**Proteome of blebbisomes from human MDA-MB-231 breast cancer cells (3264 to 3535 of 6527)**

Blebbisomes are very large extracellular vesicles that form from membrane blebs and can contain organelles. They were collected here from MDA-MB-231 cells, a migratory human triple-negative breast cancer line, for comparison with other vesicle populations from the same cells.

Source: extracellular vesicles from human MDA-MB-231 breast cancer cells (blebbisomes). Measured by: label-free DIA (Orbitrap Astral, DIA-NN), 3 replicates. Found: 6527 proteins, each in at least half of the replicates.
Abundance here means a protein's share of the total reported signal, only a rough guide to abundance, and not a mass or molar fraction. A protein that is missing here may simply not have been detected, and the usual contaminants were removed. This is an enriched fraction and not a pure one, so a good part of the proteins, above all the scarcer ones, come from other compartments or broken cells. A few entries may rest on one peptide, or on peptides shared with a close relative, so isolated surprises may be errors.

Serine/threonine-protein kinase PAK 4 (PAK4): 25 ppm, annotated in: cytoplasm; Probable ATP-dependent DNA helicase HFM1 (HFM1): 25 ppm; Zinc finger protein ZPR1 (ZPR1): 25 ppm, annotated in: nucleus and nucleolus; Transmembrane protein 50B (TMEM50B): 25 ppm, annotated in: endoplasmic reticulum and Golgi; Receptor-type tyrosine-protein phosphatase epsilon (PTPRE): 25 ppm, annotated in: cell membrane and cytoplasm; Ferredoxin-2, mitochondrial (FDX2): 25 ppm, annotated in: mitochondrion; Guanylate-binding protein 1 (GBP1): 25 ppm, annotated in: cytoplasmic vesicle membrane and Golgi; Exostosin-like 2 (EXTL2): 25 ppm, annotated in: endoplasmic reticulum and secreted; DNA mismatch repair protein Mlh1 (MLH1): 25 ppm, annotated in: nucleus and chromosome; Aminoacylase-1 (ACY1): 25 ppm, annotated in: cytoplasm; NADPH-dependent 3-demethoxyubiquinone 3-hydroxylase, mitochondrial (COQ7): 25 ppm, annotated in: mitochondrion and nucleus; Transmembrane protein 131 (TMEM131): 25 ppm, annotated in: membrane; 5'(3')-deoxyribonucleotidase, cytosolic type (NT5C): 25 ppm, annotated in: cytoplasm; Opioid growth factor receptor-like protein 1 (OGFRL1): 25 ppm; Acylphosphatase-1 (ACYP1): 25 ppm; Transmembrane protein 54 (TMEM54): 25 ppm, annotated in: membrane; Tumor necrosis factor receptor superfamily member 19L (RELT): 25 ppm, annotated in: cell membrane and cytoplasm; Leucine-rich repeats and immunoglobulin-like domains protein 1 (LRIG1): 25 ppm, annotated in: cell membrane; Transmembrane protein 218 (TMEM218): 25 ppm, annotated in: membrane and cell projection; Adenosine 3'-phospho 5'-phosphosulfate transporter 2 (SLC35B3): 25 ppm, annotated in: Golgi; Ceramide synthase 4 (CERS4): 25 ppm, annotated in: endoplasmic reticulum.
Clathrin interactor 1 (CLINT1): 25 ppm, annotated in: cytoplasm and perinuclear region; Heterogeneous nuclear ribonucleoprotein H3 (HNRNPH3): 25 ppm, annotated in: nucleus; Iron-sulfur cluster assembly 1 homolog, mitochondrial (ISCA1): 25 ppm, annotated in: mitochondrion; Phospholipid phosphatase 4 (PLPP4): 24 ppm, annotated in: membrane; Protein disulfide isomerase CRELD1 (CRELD1): 24 ppm, annotated in: membrane; RUN and FYVE domain-containing protein 2 (RUFY2): 24 ppm, annotated in: nucleus; Inactive ubiquitin thioesterase OTULINL (OTULINL): 24 ppm, annotated in: cytoplasm and endoplasmic reticulum; Epoxide hydrolase 4 (EPHX4): 24 ppm, annotated in: membrane; Vitamin K-dependent protein S (PROS1): 24 ppm, annotated in: secreted; Sphingomyelin phosphodiesterase 4 (SMPD4): 24 ppm, annotated in: endoplasmic reticulum and Golgi; DNA-directed RNA polymerases I and III subunit RPAC1 (POLR1C): 24 ppm, annotated in: nucleus and nucleolus; Histone-lysine N-methyltransferase SMYD3 (SMYD3): 24 ppm, annotated in: cytoplasm and nucleus; Lysophospholipase-like protein 1 (LYPLAL1): 24 ppm, annotated in: cytoplasm and cytosol; 45 kDa calcium-binding protein (SDF4): 24 ppm, annotated in: Golgi and cytoplasm; Carboxy-terminal domain RNA polymerase II polypeptide A small phosphatase 2 (CTDSP2): 24 ppm, annotated in: nucleus; GDP-mannose 4,6 dehydratase (GMDS): 24 ppm; Protein YIPF3 (YIPF3): 24 ppm, annotated in: cell membrane and cytoplasm; Myomegalin (PDE4DIP): 24 ppm, annotated in: Golgi and cytoplasm; A disintegrin and metalloproteinase with thrombospondin motifs 15 (ADAMTS15): 24 ppm, annotated in: secreted and extracellular space; Caspase-8 (CASP8): 24 ppm, annotated in: cytoplasm and nucleus; Asparaginyl-tRNA synthetase (NARS2): 24 ppm, annotated in: mitochondrion.
E3 ubiquitin-protein ligase ARIH1 (ARIH1): 24 ppm, annotated in: cytoplasm and nucleus; Serine hydroxymethyltransferase, cytosolic (SHMT1): 24 ppm, annotated in: cytoplasm; E3 ubiquitin-protein ligase TRIM13 (TRIM13): 24 ppm, annotated in: endoplasmic reticulum; Transport and Golgi organization protein 1 homolog (MIA3): 24 ppm, annotated in: endoplasmic reticulum; Ubiquinone biosynthesis O-methyltransferase, mitochondrial (COQ3): 24 ppm, annotated in: mitochondrion; CCAAT/enhancer-binding protein zeta (CEBPZ): 24 ppm, annotated in: nucleus; Protein C-mannosyl-transferase DPY19L3 (DPY19L3): 24 ppm, annotated in: endoplasmic reticulum; Solute carrier family 35 member F6 (SLC35F6): 24 ppm, annotated in: mitochondrion and lysosome; Oxysterol-binding protein-related protein 9 (OSBPL9): 24 ppm, annotated in: late endosome membrane and Golgi; Sodium/hydrogen exchanger 8 (SLC9A8): 24 ppm, annotated in: Golgi and endosome; RelA-associated inhibitor (PPP1R13L): 24 ppm, annotated in: cytoplasm and nucleus; Choline kinase alpha (CHKA): 24 ppm, annotated in: cytoplasm and cytosol; Gasdermin-D (GSDMD): 24 ppm, annotated in: cytoplasm and cytosol; Beclin-1 (BECN1): 24 ppm, annotated in: cytoplasm and Golgi; T-cell immunomodulatory protein (ITFG1): 24 ppm, annotated in: secreted and membrane; Serine/threonine-protein kinase TBK1 (TBK1): 24 ppm, annotated in: cytoplasm; Ras GTPase-activating protein nGAP (RASAL2): 24 ppm; CD9 antigen (CD9): 24 ppm, annotated in: cell membrane and membrane; Protein-serine O-palmitoleoyltransferase porcupine (PORCN): 24 ppm, annotated in: endoplasmic reticulum; Zinc finger RNA-binding protein (ZFR): 24 ppm, annotated in: nucleus and cytoplasm; TAR DNA-binding protein 43 (TARDBP): 24 ppm, annotated in: nucleus and cytoplasm.
Agrin (AGRN): 24 ppm, annotated in: secreted and extracellular space; Transmembrane protein 44 (TMEM44): 24 ppm, annotated in: membrane; U2 small nuclear ribonucleoprotein A' (SNRPA1): 24 ppm, annotated in: nucleus; Nectin-3 (NECTIN3): 24 ppm, annotated in: cell membrane and postsynaptic cell membrane; Far upstream element-binding protein 1 (FUBP1): 24 ppm, annotated in: nucleus; E3 ubiquitin-protein ligase MARCHF6 (MARCHF6): 24 ppm, annotated in: endoplasmic reticulum; Transducin beta-like protein 3 (TBL3): 24 ppm, annotated in: nucleus and nucleolus; mRNA export factor RAE1 (RAE1): 24 ppm, annotated in: cytoplasm and nucleus; Uroporphyrinogen decarboxylase (UROD): 24 ppm, annotated in: cytoplasm and cytosol; ADP-ribose glycohydrolase MACROD1 (MACROD1): 24 ppm, annotated in: nucleus; Exportin-6 (XPO6): 24 ppm, annotated in: nucleus and cytoplasm; Golgi-associated PDZ and coiled-coil motif-containing protein (GOPC): 24 ppm, annotated in: cytoplasm and Golgi; Mitochondrial ribosome and complex I assembly factor AltMIEF1 (MIEF1): 24 ppm, annotated in: mitochondrion; Dynactin subunit 4 (DCTN4): 24 ppm, annotated in: cytoplasm and cytoskeleton; Ubiquitin carboxyl-terminal hydrolase 7 (USP7): 24 ppm, annotated in: nucleus and cytoplasm; Stomatin-like protein 1 (STOML1): 24 ppm, annotated in: membrane and late endosome membrane; Transmembrane protein 138 (TMEM138): 24 ppm, annotated in: vacuole and cell projection; Serine/threonine-protein kinase 16 (STK16): 24 ppm, annotated in: cytoplasm and perinuclear region; Proto-oncogene tyrosine-protein kinase Src (SRC): 24 ppm, annotated in: cell membrane and mitochondrion; Guided entry of tail-anchored proteins factor 1 (GET1): 24 ppm, annotated in: endoplasmic reticulum; Dehydrogenase/reductase SDR family member 11 (DHRS11): 24 ppm, annotated in: secreted.
Kinectin (KTN1): 24 ppm, annotated in: endoplasmic reticulum; Thiol S-methyltransferase TMT1A (TMT1A): 24 ppm, annotated in: lipid droplet and endoplasmic reticulum; Sacsin (SACS): 24 ppm, annotated in: cytoplasm; Branched-chain-amino-acid aminotransferase, cytosolic (BCAT1): 24 ppm, annotated in: cytoplasm; Cleavage and polyadenylation specificity factor subunit 6 (CPSF6): 24 ppm, annotated in: nucleus and nucleoplasm; High mobility group protein B2 (HMGB2): 24 ppm, annotated in: nucleus and chromosome; ATP-dependent RNA helicase DDX19A (DDX19A): 24 ppm, annotated in: cytoplasm and nucleus; Cholinephosphotransferase 1 (CHPT1): 24 ppm, annotated in: Golgi; Probable ATP-dependent RNA helicase DDX47 (DDX47): 24 ppm, annotated in: nucleus and nucleolus; Fibroblast growth factor receptor 1 (FGFR1): 24 ppm, annotated in: cell membrane and nucleus; Inactive rhomboid protein 1 (RHBDF1): 24 ppm, annotated in: endoplasmic reticulum and Golgi; Neurensin-2 (NRSN2): 24 ppm, annotated in: membrane; Acidic leucine-rich nuclear phosphoprotein 32 family member E (ANP32E): 24 ppm, annotated in: cytoplasm and nucleus; Amphoterin-induced protein 2 (AMIGO2): 24 ppm, annotated in: cell membrane and nucleus; Glycerol-3-phosphate acyltransferase 1, mitochondrial (GPAM): 24 ppm, annotated in: mitochondrion; Profilin-2 (PFN2): 24 ppm, annotated in: cytoplasm and cytoskeleton; TNF receptor-associated factor 1 (TRAF1): 24 ppm; Ribosomal protein uL30-like (RPL7L1): 24 ppm; Neogenin (NEO1): 24 ppm, annotated in: cell membrane; TRPM8 channel-associated factor 1 (TCAF1): 24 ppm, annotated in: cell membrane; Tumor protein D52 (TPD52): 23 ppm.
tRNA (32-2'-O)-methyltransferase regulator THADA (THADA): 23 ppm; Alpha-ketoglutarate dehydrogenase component 4 (KGD4): 23 ppm, annotated in: mitochondrion; Natural resistance-associated macrophage protein 2 (SLC11A2): 23 ppm, annotated in: early endosome membrane and apical cell membrane; WD repeat-containing protein 48 (WDR48): 23 ppm, annotated in: nucleus and cytoplasm; UDP-glucose 4-epimerase (GALE): 23 ppm; Vacuolar fusion protein CCZ1 homolog B (CCZ1B): 23 ppm, annotated in: lysosome; Syndetin (VPS50): 23 ppm, annotated in: recycling endosome and membrane; Cyclic AMP-dependent transcription factor ATF-6 beta (ATF6B): 23 ppm, annotated in: endoplasmic reticulum and nucleus; Migration and invasion enhancer 1 (MIEN1): 23 ppm, annotated in: cytoplasm and cytosol; Tumor necrosis factor receptor superfamily member 3 (LTBR): 23 ppm, annotated in: membrane; Carbohydrate sulfotransferase 14 (CHST14): 23 ppm, annotated in: Golgi; FAS-associated factor 1 (FAF1): 23 ppm, annotated in: nucleus; Protein shisa-4 (SHISA4): 23 ppm, annotated in: membrane; Folliculin (FLCN): 23 ppm, annotated in: lysosome and cytoplasm; RNA-binding protein 12 (RBM12): 23 ppm, annotated in: nucleus; Lysosomal Pro-X carboxypeptidase (PRCP): 23 ppm, annotated in: lysosome; RNA-binding protein 4 (RBM4): 23 ppm, annotated in: nucleus and nucleolus; WASH complex subunit 5 (WASHC5): 23 ppm, annotated in: cytoplasm and cytosol; Large ribosomal subunit protein mL54 (MRPL54): 23 ppm, annotated in: mitochondrion; Immunoglobulin superfamily member 3 (IGSF3): 23 ppm, annotated in: membrane; Poly(rC)-binding protein 3 (PCBP3): 23 ppm, annotated in: cytoplasm.
Kinesin-like protein KIF20A (KIF20A): 23 ppm, annotated in: Golgi and cytoplasm; Putative DENN domain-containing protein 10 B (DENND10P1): 23 ppm, annotated in: late endosome; Endothelin receptor type B (EDNRB): 23 ppm, annotated in: cell membrane; Protein phosphatase 1G (PPM1G): 23 ppm, annotated in: cytoplasm and membrane; Beta-glucuronidase (GUSB): 23 ppm, annotated in: lysosome; Suppressor of tumorigenicity 7 protein (ST7): 23 ppm, annotated in: membrane; UBX domain-containing protein 1 (UBXN1): 23 ppm, annotated in: cytoplasm; IQ motif and SEC7 domain-containing protein 1 (IQSEC1): 23 ppm, annotated in: cytoplasm and nucleus; DNA replication licensing factor MCM4 (MCM4): 23 ppm, annotated in: nucleus and chromosome; Pre-mRNA-processing factor 40 homolog A (PRPF40A): 23 ppm, annotated in: nucleus; Heterogeneous nuclear ribonucleoprotein U-like protein 2 (HNRNPUL2): 23 ppm, annotated in: nucleus; Mitochondrial glycine transporter (SLC25A38): 23 ppm, annotated in: mitochondrion; Rho guanine nucleotide exchange factor 10 (ARHGEF10): 23 ppm; Carbohydrate sulfotransferase 11 (CHST11): 23 ppm, annotated in: Golgi; Phospholipid-transporting ATPase VD (ATP10D): 23 ppm, annotated in: cell membrane and endoplasmic reticulum; Vacuolar protein sorting-associated protein 18 homolog (VPS18): 23 ppm, annotated in: late endosome membrane and lysosome; Sec1 family domain-containing protein 1 (SCFD1): 23 ppm, annotated in: cytoplasm and endoplasmic reticulum; Solute carrier family 67 member A1 (SLC67A1): 23 ppm, annotated in: apical cell membrane; Signal peptidase complex catalytic subunit SEC11C (SEC11C): 23 ppm, annotated in: endoplasmic reticulum; Arginine-hydroxylase NDUFAF5, mitochondrial (NDUFAF5): 23 ppm, annotated in: mitochondrion; Leucine-rich repeat and calponin homology domain-containing protein 1 (LRCH1): 23 ppm, annotated in: cytoplasm.
Tubulin-folding cofactor B (TBCB): 23 ppm, annotated in: cytoplasm and cytoskeleton; Exosome complex component RRP41 (EXOSC4): 23 ppm, annotated in: cytoplasm and nucleus; Gamma-taxilin (TXLNG): 23 ppm, annotated in: nucleus and cytoplasm; Actin nucleation-promoting factor WASL (WASL): 23 ppm, annotated in: cytoplasm and cytoskeleton; 5-taurinomethyluridine-[tRNA] synthase subunit GTPB3, mitochondrial (GTPBP3): 23 ppm, annotated in: mitochondrion and cytoplasm; Xaa-Pro aminopeptidase 3 (XPNPEP3): 23 ppm, annotated in: mitochondrion and cytoplasm; Breakpoint cluster region protein (BCR): 23 ppm, annotated in: postsynaptic density and cell projection; Translation initiation factor eIF2B subunit beta (EIF2B2): 23 ppm, annotated in: cytoplasm and cytosol; Phosphomannomutase 2 (PMM2): 23 ppm, annotated in: cytoplasm; DNA replication licensing factor MCM7 (MCM7): 23 ppm, annotated in: nucleus and chromosome; Chromobox protein homolog 3 (CBX3): 23 ppm, annotated in: nucleus; Trafficking protein particle complex subunit 6B (TRAPPC6B): 23 ppm, annotated in: Golgi and endoplasmic reticulum; ATPase family gene 2 protein homolog B (AFG2B): 23 ppm, annotated in: cytoplasm and cytoskeleton; HLA class I histocompatibility antigen, alpha chain G (HLA-G): 23 ppm, annotated in: cell membrane and endoplasmic reticulum; AP-1 complex subunit gamma-like 2 (AP1G2): 23 ppm, annotated in: Golgi and cytoplasmic vesicle membrane; (E3-independent) E2 ubiquitin-conjugating enzyme (UBE2O): 23 ppm, annotated in: cytoplasm and nucleus; Putative ATP-dependent RNA helicase DHX57 (DHX57): 22 ppm; Tyrosine-protein kinase receptor TYRO3 (TYRO3): 22 ppm, annotated in: cell membrane; GTP-binding protein 2 (GTPBP2): 22 ppm; Vacuolar protein sorting-associated protein 33B (VPS33B): 22 ppm, annotated in: late endosome membrane and lysosome; Regulator of G-protein signaling 12 (RGS12): 22 ppm, annotated in: nucleus and cytoplasm.
Ubiquitin-conjugating enzyme E2 H (UBE2H): 22 ppm; LYR motif-containing protein 4 (LYRM4): 22 ppm, annotated in: mitochondrion and nucleus; Ubiquitin-conjugating enzyme E2 T (UBE2T): 22 ppm, annotated in: nucleus; ATP-binding cassette sub-family F member 3 (ABCF3): 22 ppm; Matrilin-2 (MATN2): 22 ppm, annotated in: secreted; Phenylalanine--tRNA ligase, mitochondrial (FARS2): 22 ppm, annotated in: mitochondrion; Gephyrin (GPHN): 22 ppm, annotated in: postsynaptic cell membrane and cell membrane; 3-phosphoinositide-dependent protein kinase 1 (PDPK1): 22 ppm, annotated in: cytoplasm and nucleus; Ras-related protein Rab-6D (RAB6D): 22 ppm; H(+)/Cl(-) exchange transporter 3 (CLCN3): 22 ppm, annotated in: early endosome membrane and late endosome membrane; Ubiquitin-conjugating enzyme E2 S (UBE2S): 22 ppm; Eukaryotic translation initiation factor 1A, Y-chromosomal (EIF1AY): 22 ppm, annotated in: cytoplasm; ELKS/Rab6-interacting/CAST family member 1 (ERC1): 22 ppm, annotated in: cytoplasm and cytoskeleton; 28 kDa heat- and acid-stable phosphoprotein (PDAP1): 22 ppm; Neurochondrin (NCDN): 22 ppm, annotated in: cytoplasm and cytosol; Trafficking protein particle complex subunit 5 (TRAPPC5): 22 ppm, annotated in: Golgi and endoplasmic reticulum; Arginase-1 (ARG1): 22 ppm, annotated in: cytoplasm and cytoplasmic granule; Nuclear envelope integral membrane protein 1 (NEMP1): 22 ppm, annotated in: nucleus; HAUS augmin-like complex subunit 5 (HAUS5): 22 ppm, annotated in: cytoplasm and cytoskeleton; Gamma-aminobutyric acid receptor-associated protein (GABARAP): 22 ppm, annotated in: cytoplasmic vesicle and autophagosome membrane; Myomesin-1 (MYOM1): 22 ppm, annotated in: cytoplasm and myofibril.
WD repeat-containing protein 11 (WDR11): 22 ppm, annotated in: cytoplasm and cytoskeleton; Vesicle transport protein GOT1B (GOLT1B): 22 ppm, annotated in: Golgi; Folylpolyglutamate synthase, mitochondrial (FPGS): 22 ppm, annotated in: mitochondrion and cytoplasm; Uveal autoantigen with coiled-coil domains and ankyrin repeats (UACA): 22 ppm, annotated in: nucleus and cytoplasm; Disabled homolog 2-interacting protein (DAB2IP): 22 ppm, annotated in: cytoplasm and cell membrane; Intraflagellar transport protein 56 (IFT56): 22 ppm, annotated in: cell projection and cilium; Sushi domain-containing protein 6 (SUSD6): 22 ppm, annotated in: membrane; Leucine-rich repeat-containing protein 40 (LRRC40): 22 ppm; Calcium and integrin-binding protein 1 (CIB1): 22 ppm, annotated in: membrane and cell membrane; Nuclear pore glycoprotein p62 (NUP62): 22 ppm, annotated in: nucleus and nuclear pore complex; Ubiquitin-conjugating enzyme E2 variant 3 (UEVLD): 22 ppm; Rho-associated protein kinase 1 (ROCK1): 22 ppm, annotated in: cytoplasm and cytoskeleton; Splicing factor 3B subunit 6 (SF3B6): 22 ppm, annotated in: nucleus; Bifunctional 3'-phosphoadenosine 5'-phosphosulfate synthase 1 (PAPSS1): 22 ppm; Glutamate--cysteine ligase catalytic subunit (GCLC): 22 ppm; Transmembrane protein 186 (TMEM186): 22 ppm, annotated in: mitochondrion; Probable ATP-dependent RNA helicase DDX46 (DDX46): 22 ppm, annotated in: nucleus and cajal body; Nuclear pore complex protein Nup98-Nup96 (NUP98): 22 ppm, annotated in: nucleus and nuclear pore complex; Protein YIPF1 (YIPF1): 22 ppm, annotated in: Golgi and late endosome membrane; Exosome complex component RRP46 (EXOSC5): 22 ppm, annotated in: nucleus and nucleolus; Anaphase-promoting complex subunit 7 (ANAPC7): 22 ppm, annotated in: cytoplasm and cytoskeleton.
Sperm-associated antigen 5 (SPAG5): 22 ppm, annotated in: cytoplasm and cytoskeleton; BRCA2 and CDKN1A-interacting protein (BCCIP): 22 ppm, annotated in: nucleus and cytoplasm; Serine/threonine-protein kinase STK11 (STK11): 22 ppm, annotated in: nucleus and cytoplasm; H/ACA ribonucleoprotein complex subunit 2 (NHP2): 22 ppm, annotated in: nucleus and nucleolus; Syntaxin-5 (STX5): 22 ppm, annotated in: endoplasmic reticulum and Golgi; CDGSH iron-sulfur domain-containing protein 1 (CISD1): 22 ppm, annotated in: mitochondrion; N-acetyltaurine hydrolase (PTER): 22 ppm, annotated in: cytoplasm and cytosol; ATP-binding cassette sub-family C member 3 (ABCC3): 22 ppm, annotated in: basolateral cell membrane and basal cell membrane; Centrosome-associated protein CEP250 (CEP250): 22 ppm, annotated in: cytoplasm and perinuclear region; Arfaptin-1 (ARFIP1): 22 ppm, annotated in: Golgi; Vacuolar protein sorting-associated protein 16 homolog (VPS16): 22 ppm, annotated in: late endosome membrane and lysosome; Serine/threonine-protein kinase ATR (ATR): 22 ppm, annotated in: nucleus and chromosome; Transforming acidic coiled-coil-containing protein 3 (TACC3): 22 ppm, annotated in: cytoplasm and cytoskeleton; Serine/threonine-protein phosphatase 2B catalytic subunit beta isoform (PPP3CB): 22 ppm, annotated in: cytoplasm; Magnesium-dependent phosphatase 1 (MDP1): 22 ppm; PCI domain-containing protein 2 (PCID2): 22 ppm, annotated in: cytoplasm and nucleus; SR-related and CTD-associated factor 4 (SCAF4): 22 ppm, annotated in: nucleus; Serine/threonine-protein phosphatase 2A 56 kDa regulatory subunit gamma isoform (PPP2R5C): 22 ppm, annotated in: nucleus and chromosome; RNA-binding protein EWS (EWSR1): 22 ppm, annotated in: nucleus and cytoplasm; HAUS augmin-like complex subunit 4 (HAUS4): 21 ppm, annotated in: cytoplasm and cytoskeleton; DNA mismatch repair protein Msh6 (MSH6): 21 ppm, annotated in: nucleus and chromosome.
NLR family member X1 (NLRX1): 21 ppm, annotated in: mitochondrion; Heterogeneous nuclear ribonucleoprotein U-like protein 1 (HNRNPUL1): 21 ppm, annotated in: nucleus; Mitochondrial adenyl nucleotide antiporter SLC25A23 (SLC25A23): 21 ppm, annotated in: mitochondrion; Gamma-tubulin complex component 4 (TUBGCP4): 21 ppm, annotated in: cytoplasm and cytoskeleton; Structural maintenance of chromosomes flexible hinge domain-containing protein 1 (SMCHD1): 21 ppm, annotated in: chromosome; RNA-binding protein 39 (RBM39): 21 ppm, annotated in: nucleus; Phosducin-like protein 3 (PDCL3): 21 ppm, annotated in: cytoplasm and perinuclear region; Adhesion G-protein coupled receptor F1 (ADGRF1): 21 ppm, annotated in: cell membrane and secreted; cAMP and cAMP-inhibited cGMP 3',5'-cyclic phosphodiesterase 10A (PDE10A): 21 ppm, annotated in: cytoplasm and cytosol; Bis(5'-nucleosyl)-tetraphosphatase [asymmetrical] (NUDT2): 21 ppm; Centromere-associated protein E (CENPE): 21 ppm, annotated in: chromosome and centromere; Helicase MOV-10 (MOV10): 21 ppm, annotated in: cytoplasm and p-body; Ras-related protein Rab-20 (RAB20): 21 ppm, annotated in: Golgi and cytoplasmic vesicle; Trafficking protein particle complex subunit 1 (TRAPPC1): 21 ppm, annotated in: Golgi and endoplasmic reticulum; Rho GTPase-activating protein 35 (ARHGAP35): 21 ppm, annotated in: cytoplasm and cytoskeleton; Anaphase-promoting complex subunit 1 (ANAPC1): 21 ppm; Deoxynucleoside triphosphate triphosphohydrolase SAMHD1 (SAMHD1): 21 ppm, annotated in: nucleus and chromosome; tRNA dimethylallyltransferase (TRIT1): 21 ppm, annotated in: mitochondrion and cytoplasm; Methionyl-tRNA formyltransferase, mitochondrial (MTFMT): 21 ppm, annotated in: mitochondrion; Protein EVI2A (EVI2A): 21 ppm, annotated in: membrane; Hyccin (HYCC1): 21 ppm, annotated in: cytoplasm and cytosol.
HEAT repeat-containing protein 1 (HEATR1): 21 ppm, annotated in: nucleus and nucleolus; E3 ubiquitin-protein ligase TRIM47 (TRIM47): 21 ppm, annotated in: cytoplasm and nucleus; Regulatory-associated protein of mTOR (RPTOR): 21 ppm, annotated in: lysosome and cytoplasm; Protein phosphatase 1F (PPM1F): 21 ppm; Cyclin-Y-like protein 1 (CCNYL1): 21 ppm, annotated in: cell membrane; Protein MEMO1 (MEMO1): 21 ppm; Prostaglandin reductase 1 (PTGR1): 21 ppm, annotated in: cytoplasm; Protein FAM91A1 (FAM91A1): 21 ppm, annotated in: Golgi and cytoplasmic vesicle; Ubiquitin-conjugating enzyme E2 Q1 (UBE2Q1): 21 ppm, annotated in: nucleus and cell projection; Glycerol-3-phosphate dehydrogenase 1-like protein (GPD1L): 21 ppm, annotated in: cytoplasm; Actin-histidine N-methyltransferase (SETD3): 21 ppm, annotated in: cytoplasm and nucleus; Transcriptional regulator protein Pur-beta (PURB): 21 ppm, annotated in: nucleus; Interferon regulatory factor 3 (IRF3): 21 ppm, annotated in: cytoplasm and nucleus; Ubiquitin carboxyl-terminal hydrolase 8 (USP8): 21 ppm, annotated in: cytoplasm and nucleus; Sodium channel protein type 5 subunit alpha (SCN5A): 21 ppm, annotated in: cell membrane and cytoplasm; Guanine nucleotide-binding protein-like 3 (GNL3): 21 ppm, annotated in: nucleus and nucleolus; Cytochrome P450 2U1 (CYP2U1): 21 ppm, annotated in: endoplasmic reticulum and microsome membrane; rRNA 2'-O-methyltransferase fibrillarin (FBL): 21 ppm, annotated in: nucleus and nucleolus; Methylglutaconyl-CoA hydratase, mitochondrial (AUH): 21 ppm, annotated in: mitochondrion; Signal transducer and activator of transcription 2 (STAT2): 21 ppm, annotated in: cytoplasm and nucleus.